Title: Gallus gallus HNRNPC, RRM domain-containing protein

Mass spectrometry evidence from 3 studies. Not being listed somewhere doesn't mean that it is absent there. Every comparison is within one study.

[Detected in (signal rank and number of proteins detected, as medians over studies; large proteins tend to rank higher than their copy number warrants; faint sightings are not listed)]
brain	no. 520 of 6300 (1 study)
liver	no. 640 of 5300 (1 study)
DT40 cells	no. 1000 of 4100 (1 study)

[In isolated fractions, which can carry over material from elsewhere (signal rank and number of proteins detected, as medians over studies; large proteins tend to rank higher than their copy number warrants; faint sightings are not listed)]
DT40 cells, chromatin	no. 37 of 4200 (1 study)